## Proteins in conditioned medium from CD133-selected cancer stem cells of the human A13A pancreatic cancer line [1-232 of 1397]

Cancer stem cells are a self-renewing, chemoresistant subpopulation thought to sustain pancreatic tumours. Here they were isolated from the A13A pancreatic ductal adenocarcinoma line with CD133 magnetic beads and maintained as non-adherent tumour spheres. After SILAC labelling, the cells were washed and kept for 48 hours in supplement-free medium, and the proteins they released were collected and identified by mass spectrometry.

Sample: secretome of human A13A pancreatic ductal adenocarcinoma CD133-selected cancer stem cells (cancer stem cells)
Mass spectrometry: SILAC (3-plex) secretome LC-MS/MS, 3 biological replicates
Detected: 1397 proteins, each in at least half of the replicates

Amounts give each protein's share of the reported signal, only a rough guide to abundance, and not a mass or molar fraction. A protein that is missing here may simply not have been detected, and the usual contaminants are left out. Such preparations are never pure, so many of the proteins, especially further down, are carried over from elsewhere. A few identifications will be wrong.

Rank	Symbol	Accession	Name	Amount (%)	Found in	Annotated in
1	ACTG1/ACTB	P63261	Actin, cytoplasmic 2	4.5	3/3	cytoplasm and cytoskeleton
2	EEF1A1/EEF1A1P5	P68104	Elongation factor 1-alpha 1	2.3	3/3	cytoplasm and nucleus
3	KRT18	P05783	Keratin, type I cytoskeletal 18	2.2	3/3	nucleus and cytoplasm
4	HSPA5	P11021	Endoplasmic reticulum chaperone BiP	2	3/3	endoplasmic reticulum and melanosome
5	PKM	P14618	Pyruvate kinase PKM	2	3/3	cytoplasm and nucleus
6	ENO1	P06733	Alpha-enolase	1.8	3/3	cytoplasm and cell membrane
7	HSP90AB1	P08238	Heat shock protein HSP 90-beta	1.6	3/3	cytoplasm and melanosome
8	SCG2	P13521	Secretogranin-2	1.5	3/3	secreted
9	PDIA3	P30101	Protein disulfide-isomerase A3	1.4	3/3	endoplasmic reticulum and melanosome
10	H2BC14/H2BC15/H2BC9/…	Q99879	Histone H2B type 1-M	1.4	3/3	nucleus and chromosome
11	CHGB	P05060	Secretogranin-1	1.4	3/3	secreted
12	ALDOA	P04075	Fructose-bisphosphate aldolase A	1.4	3/3	cytoplasm and myofibril
13	HSP90B1	P14625	Endoplasmin	1.4	3/3	endoplasmic reticulum and sarcoplasmic reticulum lumen
14	PPIB	P23284	Peptidyl-prolyl cis-trans isomerase B	1.3	3/3	virion and endoplasmic reticulum
15	PPIA	P62937	Peptidyl-prolyl cis-trans isomerase A	1.2	3/3	cytoplasm and secreted
16	TUBA1B	P68363	Tubulin alpha-1B chain	1.2	3/3	cytoplasm and cytoskeleton
17	CALR	P27797	Calreticulin	1.2	3/3	endoplasmic reticulum and cytoplasm
18	ANP32A	P39687	Acidic leucine-rich nuclear phosphoprotein 32 family member A	1.2	3/3	nucleus and cytoplasm
19	NCL	P19338	Nucleolin	1.1	3/3	nucleus and nucleolus
20	VGF	O15240	Neurosecretory protein VGF	1	3/3	secreted and cytoplasmic vesicle
21	HNRNPA2B1	P22626	Heterogeneous nuclear ribonucleoproteins A2/B1	1	3/3	nucleus and nucleoplasm
22	CPE	P16870	Carboxypeptidase E	0.94	3/3	cytoplasmic vesicle and secretory vesicle
23	LDHA	P00338	L-lactate dehydrogenase A chain	0.91	3/3	cytoplasm
24	EEF2	P13639	Elongation factor 2	0.86	3/3	cytoplasm and nucleus
25	LGALS3BP	Q08380	Galectin-3-binding protein	0.82	3/3	secreted and extracellular space
26	P4HB	P07237	Protein disulfide-isomerase	0.82	3/3	endoplasmic reticulum and melanosome
27	H2AC18/H2AC20	Q6FI13	Histone H2A type 2-A	0.79	3/3	nucleus and chromosome
28	FASN	P49327	Fatty acid synthase	0.7	3/3	cytoplasm and melanosome
29	SCG3	Q8WXD2	Secretogranin-3	0.7	3/3	cytoplasmic vesicle and secretory vesicle
30	PDIA4	P13667	Protein disulfide-isomerase A4	0.68	3/3	endoplasmic reticulum and melanosome
31	NME2	P22392	Nucleoside diphosphate kinase B	0.67	3/3	cytoplasm and cell projection
32	HSPA8	P11142	Heat shock cognate 71 kDa protein	0.67	3/3	cytoplasm and melanosome
33	YWHAZ	P63104	14-3-3 protein zeta/delta	0.63	3/3	cytoplasm and melanosome
34	LMNA	P02545	Prelamin-A/C	0.6	3/3	nucleus and nucleoplasm
35	GAPDH	P04406	Glyceraldehyde-3-phosphate dehydrogenase	0.6	3/3	cytoplasm and cytosol
36	HSP90AA1	P07900	Heat shock protein HSP 90-alpha	0.6	3/3	nucleus and cytoplasm
37	CHGA	P10645	Chromogranin-A	0.59	3/3	secreted and cytoplasmic vesicle
38	STMN1	P16949	Stathmin	0.58	3/3	cytoplasm and cytoskeleton
39	SET	Q01105	Protein SET	0.57	3/3	cytoplasm and cytosol
40	TPI1	P60174	Triosephosphate isomerase	0.56	3/3	cytoplasm
41	TUBB2B/TUBB2A	Q9BVA1	Tubulin beta-2B chain	0.51	3/3	cytoplasm and cytoskeleton
42	MYH9	P35579	Myosin-9	0.51	3/3	cytoplasm and cytoskeleton
43	HNRNPA1/HNRNPA1L2/HNRNPA1L3	P09651	Heterogeneous nuclear ribonucleoprotein A1	0.5	3/3	nucleus and cytoplasm
44	HMGB1/HMGB1P1	P09429	High mobility group protein B1	0.5	3/3	nucleus and chromosome
45	H3C15	Q71DI3	Histone H3.2	0.5	3/3	nucleus and chromosome
46	HSPD1	P10809	60 kDa heat shock protein, mitochondrial	0.45	3/3	mitochondrion
47	VIL1	P09327	Villin-1	0.45	3/3	cytoplasm and cytoskeleton
48	H4C1	P62805	Histone H4	0.44	3/3	nucleus and chromosome
49	HNRNPC	P07910	Heterogeneous nuclear ribonucleoproteins C1/C2	0.44	3/3	nucleus
50	GPI	P06744	Glucose-6-phosphate isomerase	0.43	3/3	cytoplasm and secreted
51	PGK1	P00558	Phosphoglycerate kinase 1	0.42	3/3	cytoplasm and cytosol
52	PRDX1	Q06830	Peroxiredoxin-1	0.42	3/3	cytoplasm and melanosome
53	AGR2	O95994	Anterior gradient protein 2 homolog	0.41	3/3	secreted and endoplasmic reticulum
54	SPTAN1	A0A0D9SGF6	Spectrin alpha chain, non-erythrocytic 1	0.38	3/3	
55	PFN1	P07737	Profilin-1	0.37	3/3	cytoplasm and cytoskeleton
56	NPM1	P06748	Nucleophosmin	0.35	3/3	nucleus and nucleolus
57	PRDX2	P32119	Peroxiredoxin-2	0.35	3/3	cytoplasm
58	ATP1A1	P05023	Sodium/potassium-transporting ATPase subunit alpha-1	0.35	3/3	cell membrane and basolateral cell membrane
59	TPM3	A0A087WWU8	Tropomyosin 3	0.34	3/3	
60	PCSK9	Q8NBP7	Proprotein convertase subtilisin/kexin type 9	0.34	3/3	cytoplasm and secreted
61	TKT	P29401	Transketolase	0.33	3/3	
62	PGAM1	P18669	Phosphoglycerate mutase 1	0.32	3/3	
63	CLTC	Q00610	Clathrin heavy chain 1	0.32	3/3	cytoplasmic vesicle membrane and membrane
64	ACTN4	O43707	Alpha-actinin-4	0.31	3/3	nucleus and cytoplasm
65	FLNB	O75369	Filamin-B	0.31	3/3	cytoplasm and cell cortex
66	S100A6	P06703	Protein S100-A6	0.3	3/3	nucleus and cytoplasm
67	TUBB4B	P68371	Tubulin beta-4B chain	0.29	3/3	cytoplasm and cytoskeleton
68	APP	P05067	Amyloid-beta precursor protein	0.29	3/3	cell membrane and membrane
69	ILF3	Q12906	Interleukin enhancer-binding factor 3	0.29	3/3	nucleus and nucleolus
70	CSE1L	P55060	Exportin-2	0.29	3/3	cytoplasm and nucleus
71	RPS27A/UBC	P62979	Ubiquitin-ribosomal protein eS31 fusion protein	0.28	3/3	cytoplasm and nucleus
72	SFPQ	P23246	Splicing factor, proline- and glutamine-rich	0.28	3/3	nucleus and cytoplasm
73	XRCC6	P12956	X-ray repair cross-complementing protein 6	0.27	3/3	nucleus and chromosome
74	NUCB1	Q02818	Nucleobindin-1	0.27	3/3	Golgi and cytoplasm
75	LUM	P51884	Lumican	0.26	3/3	secreted and extracellular space
76	SPTBN1	Q01082	Spectrin beta chain, non-erythrocytic 1	0.26	3/3	cytoplasm and cytoskeleton
77	PTBP1	P26599	Polypyrimidine tract-binding protein 1	0.24	3/3	nucleus
78	TOMM20	Q15388	Mitochondrial import receptor subunit TOM20 homolog	0.24	2/3	mitochondrion
79	HNRNPU	Q00839	Heterogeneous nuclear ribonucleoprotein U	0.24	3/3	nucleus and chromosome
80	HDGF	P51858	Hepatoma-derived growth factor	0.24	3/3	nucleus and cytoplasm
81	SLC3A2	P08195	Amino acid transporter heavy chain SLC3A2	0.23	3/3	apical cell membrane and cell membrane
82	SERBP1	Q8NC51	SERPINE1 mRNA-binding protein 1	0.23	3/3	cytoplasm and nucleus
83	CKB	P12277	Creatine kinase B-type	0.22	3/3	cytoplasm and cytosol
84	ANXA2/ANXA2P2	P07355	Annexin A2	0.21	3/3	secreted and extracellular space
85	PRKCSH	P14314	Glucosidase 2 subunit beta	0.21	3/3	endoplasmic reticulum
86	ANP32B	Q92688	Acidic leucine-rich nuclear phosphoprotein 32 family member B	0.21	3/3	nucleus and cytoplasm
87	XRCC5	P13010	X-ray repair cross-complementing protein 5	0.21	3/3	nucleus and nucleolus
88	YWHAG	P61981	14-3-3 protein gamma	0.21	3/3	cytoplasm and cytosol
89	HNRNPK	P61978	Heterogeneous nuclear ribonucleoprotein K	0.21	3/3	cytoplasm and nucleus
90	SDF4	Q9BRK5	45 kDa calcium-binding protein	0.21	3/3	Golgi and cytoplasm
91	PARK7	Q99497	Parkinson disease protein 7	0.21	3/3	cell membrane and cytoplasm
92	LCP1	P13796	Plastin-2	0.2	3/3	cytoplasm and cytoskeleton
93	IQGAP1	P46940	Ras GTPase-activating-like protein IQGAP1	0.2	3/3	cell membrane and nucleus
94	AZGP1	P25311	Zinc-alpha-2-glycoprotein	0.19	3/3	secreted
95	B2M	P61769	Beta-2-microglobulin	0.19	3/3	secreted and cell surface
96	APEX1	P27695	DNA repair nuclease/redox regulator APEX1	0.19	3/3	nucleus and nucleolus
97	PDIA6	Q15084	Protein disulfide-isomerase A6	0.19	3/3	endoplasmic reticulum and cell membrane
98	PARP1	P09874	Poly [ADP-ribose] polymerase 1	0.19	3/3	chromosome and nucleus
99	SUB1	P53999	Activated RNA polymerase II transcriptional coactivator p15	0.19	3/3	nucleus
100	SERPINI1	Q99574	Neuroserpin	0.18	3/3	secreted and cytoplasmic vesicle
101	RPS3	P23396	Small ribosomal subunit protein uS3	0.18	3/3	cytoplasm and nucleus
102	RPLP0/RPLP0P6	P05388	Large ribosomal subunit protein uL10	0.18	3/3	nucleus and cytoplasm
103	PSMA1	P25786	Proteasome subunit alpha type-1	0.18	3/3	cytoplasm and nucleus
104	RPS4X	P62701	Small ribosomal subunit protein eS4, X isoform	0.18	3/3	cytoplasm and nucleus
105	OBSCN	Q5VST9	Obscurin	0.17	3/3	cytoplasm and myofibril
106	RPL10A	P62906	Large ribosomal subunit protein uL1	0.17	3/3	cytoplasm
107	TUBB	P07437	Tubulin beta chain	0.17	3/3	cytoplasm and cytoskeleton
108	HNRNPA3	P51991	Heterogeneous nuclear ribonucleoprotein A3	0.17	3/3	nucleus
109	PAM	P19021	Peptidyl-glycine alpha-amidating monooxygenase	0.17	3/3	cytoplasmic vesicle and secretory vesicle membrane
110	IDH1	O75874	Isocitrate dehydrogenase [NADP] cytoplasmic	0.17	3/3	cytoplasm and cytosol
111	SRSF1	Q07955	Serine/arginine-rich splicing factor 1	0.17	3/3	cytoplasm and nucleus
112	YWHAE	P62258	14-3-3 protein epsilon	0.17	3/3	nucleus and cytoplasm
113	EEF1G	P26641	Elongation factor 1-gamma	0.17	3/3	
114	AHCY	P23526	Adenosylhomocysteinase	0.17	3/3	cytoplasm and melanosome
115	MDH2	P40926	Malate dehydrogenase, mitochondrial	0.17	3/3	mitochondrion
116	CALU	O43852	Calumenin	0.16	3/3	endoplasmic reticulum and Golgi
117	RAN	P62826	GTP-binding nuclear protein Ran	0.16	3/3	nucleus and cytoplasm
118	CAP1	Q01518	Adenylyl cyclase-associated protein 1	0.16	3/3	cell membrane
119	SSB	P05455	Lupus La protein	0.16	3/3	nucleus
120	PLS1	Q14651	Plastin-1	0.16	3/3	cytoplasm and cell projection
121	RPS9	P46781	Small ribosomal subunit protein uS4	0.16	3/3	cytoplasm and nucleus
122	DYNC1H1	Q14204	Cytoplasmic dynein 1 heavy chain 1	0.15	3/3	cytoplasm and cytoskeleton
123	PGD	P52209	6-phosphogluconate dehydrogenase, decarboxylating	0.15	3/3	cytoplasm
124	NUCB2	P80303	Nucleobindin-2	0.15	3/3	Golgi and membrane
125	STIP1	P31948	Stress-induced-phosphoprotein 1	0.15	3/3	cytoplasm and nucleus
126	H2BC21/H2BC3/H2BC17/…	Q16778	Histone H2B type 2-E	0.15	3/3	nucleus and chromosome
127	NONO	Q15233	Non-POU domain-containing octamer-binding protein	0.15	3/3	nucleus and nucleolus
128	RPSA	P08865	Small ribosomal subunit protein uS2	0.15	3/3	cell membrane and cytoplasm
129	SYNCRIP	O60506	Heterogeneous nuclear ribonucleoprotein Q	0.15	3/3	cytoplasm and microsome
130	IDH2	P48735	Isocitrate dehydrogenase [NADP], mitochondrial	0.15	3/3	mitochondrion
131	EIF4A2	Q14240	Eukaryotic initiation factor 4A-II	0.15	3/3	
132	CCT8	P50990	T-complex protein 1 subunit theta	0.15	3/3	cytoplasm and cytoskeleton
133	RPL5	P46777	Large ribosomal subunit protein uL18	0.15	3/3	cytoplasm and nucleus
134	HLA-A	P04439	HLA class I histocompatibility antigen, A alpha chain	0.14	3/3	cell membrane and endoplasmic reticulum
135	MAP1B	P46821	Microtubule-associated protein 1B	0.14	3/3	cytoplasm and cytoskeleton
136	AKR1C3	P42330	Aldo-keto reductase family 1 member C3	0.14	3/3	cytoplasm
137	PNP	P00491	Purine nucleoside phosphorylase	0.14	3/3	cytoplasm
138	QSOX1	O00391	Sulfhydryl oxidase 1	0.14	3/3	Golgi and secreted
139	KPNB1	Q14974	Importin subunit beta-1	0.14	3/3	cytoplasm and nucleus
140	HNRNPAB	Q99729	Heterogeneous nuclear ribonucleoprotein A/B	0.14	3/3	nucleus and cytoplasm
141	MIA3	Q5JRA6	Transport and Golgi organization protein 1 homolog	0.14	3/3	endoplasmic reticulum
142	LMNB1	P20700	Lamin-B1	0.14	3/3	nucleus
143	ILF2	Q12905	Interleukin enhancer-binding factor 2	0.14	3/3	nucleus and nucleolus
144	YWHAB	P31946	14-3-3 protein beta/alpha	0.14	3/3	cytoplasm and melanosome
145	PSMA3	P25788	Proteasome subunit alpha type-3	0.14	3/3	cytoplasm and nucleus
146	RRBP1	Q9P2E9	Ribosome-binding protein 1	0.13	3/3	endoplasmic reticulum
147	MYDGF	Q969H8	Myeloid-derived growth factor	0.13	3/3	secreted and endoplasmic reticulum
148	HSPE1	P61604	10 kDa heat shock protein, mitochondrial	0.13	3/3	mitochondrion
149	RPS8	P62241	Small ribosomal subunit protein eS8	0.13	3/3	cytoplasm and membrane
150	GDI2	P50395	Rab GDP dissociation inhibitor beta	0.13	3/3	cytoplasm and membrane
151	RPL4	P36578	Large ribosomal subunit protein uL4	0.13	3/3	cytoplasm
152	PSMA5	P28066	Proteasome subunit alpha type-5	0.13	3/3	cytoplasm and nucleus
153	RPL7	P18124	Large ribosomal subunit protein uL30	0.13	3/3	cytoplasm
154	RPL3	P39023	Large ribosomal subunit protein uL3	0.13	3/3	nucleus and nucleolus
155	CCT2	P78371	T-complex protein 1 subunit beta	0.13	3/3	cytoplasm
156	SFN	P31947	14-3-3 protein sigma	0.13	3/3	cytoplasm and nucleus
157	TXNDC5	Q8NBS9	Thioredoxin domain-containing protein 5	0.13	3/3	endoplasmic reticulum
158	HSPA9	P38646	Stress-70 protein, mitochondrial	0.13	3/3	mitochondrion and nucleus
159	DSP	P15924	Desmoplakin	0.13	3/3	cell junction and desmosome
160	CFL1	P23528	Cofilin-1	0.13	3/3	nucleus and cytoplasm
161	FUS	P35637	RNA-binding protein FUS	0.13	3/3	nucleus
162	DPYSL3	Q14195	Dihydropyrimidinase-related protein 3	0.13	3/3	cytoplasm and cell projection
163	HSPA1B/HSPA1A	P0DMV9	Heat shock 70 kDa protein 1B	0.13	3/3	cytoplasm and cytoskeleton
164	CCT3	P49368	T-complex protein 1 subunit gamma	0.12	3/3	cytoplasm
165	RPS2	P15880	Small ribosomal subunit protein uS5	0.12	3/3	cytoplasm and nucleus
166	HYOU1	Q9Y4L1	Hypoxia up-regulated protein 1	0.12	3/3	endoplasmic reticulum
167	NUDC	Q9Y266	Nuclear migration protein nudC	0.12	3/3	cytoplasm and cytoskeleton
168	DHX9	Q08211	ATP-dependent RNA helicase A	0.12	3/3	nucleus and nucleoplasm
169	CANX	P27824	Calnexin	0.12	3/3	endoplasmic reticulum and mitochondrion
170	ACLY	P53396	ATP-citrate synthase	0.12	3/3	cytoplasm and cytosol
171	PRSS2	P07478	Trypsin-2	0.12	3/3	secreted and extracellular space
172	GDF15	Q99988	Growth/differentiation factor 15	0.12	3/3	secreted
173	RPL15	P61313	Large ribosomal subunit protein eL15	0.12	3/3	cytoplasm
174	RPS18	P62269	Small ribosomal subunit protein uS13	0.11	3/3	cytoplasm
175	S100A4	P26447	Protein S100-A4	0.11	3/3	secreted and nucleus
176	ISG15	P05161	Ubiquitin-like protein ISG15	0.11	3/3	cytoplasm and secreted
177	HMGCS1	Q01581	Hydroxymethylglutaryl-CoA synthase, cytoplasmic	0.11	3/3	cytoplasm
178	PSAP	P07602	Prosaposin	0.11	3/3	lysosome and secreted
179	RPS3A	P61247	Small ribosomal subunit protein eS1	0.11	3/3	cytoplasm and nucleus
180	IGFBP2	P18065	Insulin-like growth factor-binding protein 2	0.11	3/3	secreted
181	HSPA4	P34932	Heat shock 70 kDa protein 4	0.11	3/3	cytoplasm
182	HNRNPD	Q14103	Heterogeneous nuclear ribonucleoprotein D0	0.11	3/3	nucleus and cytoplasm
183	MSN	P26038	Moesin	0.11	3/3	cell membrane and cytoplasm
184	VCL	P18206	Vinculin	0.1	3/3	cell membrane and cell junction
185	HNRNPL	P14866	Heterogeneous nuclear ribonucleoprotein L	0.1	3/3	nucleus and nucleoplasm
186	CST3	P01034	Cystatin-C	0.1	3/3	secreted
187	FLNA	P21333	Filamin-A	0.1	3/3	cytoplasm and cell cortex
188	TALDO1	P37837	Transaldolase	0.1	3/3	nucleus and cytoplasm
189	PSMA4	P25789	Proteasome subunit alpha type-4	0.1	3/3	cytoplasm and nucleus
190	RPL6	Q02878	Large ribosomal subunit protein eL6	0.1	3/3	cytoplasm and cytosol
191	ATP5IF1	Q9UII2	ATPase inhibitor, mitochondrial	0.1	3/3	mitochondrion
192	RPL8	P62917	Large ribosomal subunit protein uL2	0.1	3/3	cytoplasm
193	MDH1	P40925	Malate dehydrogenase, cytoplasmic	0.1	3/3	cytoplasm and cytosol
194	CCT4	P50991	T-complex protein 1 subunit delta	0.1	3/3	cytoplasm and melanosome
195	RAP1B/RAP1BL/RAP1A	P61224	Ras-related protein Rap-1b	0.1	3/3	cell membrane and cytoplasm
196	GFPT1	Q06210	Glutamine--fructose-6-phosphate aminotransferase [isomerizing] 1	0.1	3/3	
197	RACK1	P63244	Small ribosomal subunit protein RACK1	0.1	3/3	cell membrane and cytoplasm
198	LDHB	P07195	L-lactate dehydrogenase B chain	0.099	3/3	cytoplasm and mitochondrion
199	HEXB	P07686	Beta-hexosaminidase subunit beta	0.099	3/3	lysosome and cytoplasmic vesicle
200	HNRNPM	P52272	Heterogeneous nuclear ribonucleoprotein M	0.098	3/3	nucleus and nucleolus
201	RPS16	P62249	Small ribosomal subunit protein uS9	0.097	3/3	cytoplasm and nucleus
202	CCT6A	P40227	T-complex protein 1 subunit zeta	0.096	3/3	cytoplasm
203	PABPC1/PABPC3	P11940	Polyadenylate-binding protein 1	0.095	3/3	cytoplasm and stress granule
204	FTH1	P02794	Ferritin heavy chain	0.095	3/3	cytoplasm and lysosome
205	EIF5A/EIF5AL1/EIF5A2	P63241	Eukaryotic translation initiation factor 5A-1	0.095	3/3	cytoplasm and nucleus
206	TCP1	P17987	T-complex protein 1 subunit alpha	0.094	3/3	cytoplasm and cytosol
207	VCP	P55072	Transitional endoplasmic reticulum ATPase	0.094	3/3	cytoplasm and cytosol
208	PEBP1	P30086	Phosphatidylethanolamine-binding protein 1	0.093	3/3	cytoplasm
209	AKR1C1	Q04828	Aldo-keto reductase family 1 member C1	0.093	3/3	cytoplasm and cytosol
210	PSMA7	O14818	Proteasome subunit alpha type-7	0.093	3/3	cytoplasm and nucleus
211	CCT7	Q99832	T-complex protein 1 subunit eta	0.092	3/3	cytoplasm
212	SND1	Q7KZF4	Staphylococcal nuclease domain-containing protein 1	0.09	3/3	cytoplasm and nucleus
213	DPYSL2	Q16555	Dihydropyrimidinase-related protein 2	0.09	3/3	cytoplasm and cytosol
214	JUP	P14923	Junction plakoglobin	0.089	3/3	cell junction and adherens junction
215	FKBP4	Q02790	Peptidyl-prolyl cis-trans isomerase FKBP4	0.089	3/3	cytoplasm and cytosol
216	GOT1	P17174	Aspartate aminotransferase, cytoplasmic	0.088	3/3	cytoplasm
217	ALDOC	P09972	Fructose-bisphosphate aldolase C	0.087	3/3	
218	DDX39B	Q13838	Spliceosome RNA helicase DDX39B	0.087	3/3	nucleus and cytoplasm
219	HNRNPH1	P31943	Heterogeneous nuclear ribonucleoprotein H	0.087	3/3	nucleus and nucleoplasm
220	ATIC	P31939	Bifunctional purine biosynthesis protein ATIC	0.086	3/3	cytoplasm and cytosol
221	RPS13	P62277	Small ribosomal subunit protein uS15	0.086	3/3	cytoplasm and nucleus
222	RPS15A	P62244	Small ribosomal subunit protein uS8	0.086	3/3	cytoplasm and nucleus
223	PCSK1	P29120	Neuroendocrine convertase 1	0.084	3/3	cytoplasmic vesicle and secretory vesicle
224	PPA1	Q15181	Inorganic pyrophosphatase	0.083	3/3	cytoplasm
225	RAB7A	P51149	Ras-related protein Rab-7a	0.083	3/3	cytoplasmic vesicle and phagosome membrane
226	TUFM	P49411	Elongation factor Tu, mitochondrial	0.083	3/3	mitochondrion
227	CTSD	P07339	Cathepsin D	0.082	3/3	lysosome and melanosome
228	TPM1	H7BYY1	Tropomyosin 1	0.082	3/3	
229	TXNRD1	Q16881	Thioredoxin reductase 1, cytoplasmic	0.082	3/3	cytoplasm and nucleus
230	TPP1	O14773	Tripeptidyl-peptidase 1	0.082	3/3	lysosome and melanosome
231	RPL17	P18621	Large ribosomal subunit protein uL22	0.08	3/3	cytoplasm
232	DSTN	P60981	Destrin	0.08	3/3	

Dense-core granule cargo stands out. Secretogranin-2, secretogranin-1, VGF, carboxypeptidase E, secretogranin-3 and chromogranin A all rank near the top, and the prohormone convertase PCSK2 is also detected. VGF is a neurosecretory precursor linked to pain and neuronal signalling. Histones, hnRNPs and glycolytic enzymes are abundant as well, which indicates that material from lysed cells contributes alongside true secretion.